**Macaca fascicularis NT5DC3 5-nucleotidase domain containing 3**

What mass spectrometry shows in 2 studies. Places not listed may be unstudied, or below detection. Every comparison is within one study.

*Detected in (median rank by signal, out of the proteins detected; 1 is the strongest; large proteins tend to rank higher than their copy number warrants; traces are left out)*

* cerebral cortex | rank 1300 of 5300 (1 study)
* spinal cord | rank 2200 of 5200 (1 study)

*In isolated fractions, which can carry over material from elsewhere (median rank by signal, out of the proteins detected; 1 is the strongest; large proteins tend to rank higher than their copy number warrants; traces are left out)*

* cerebral cortex, synaptosomes | rank 2200 of 7900 (1 study)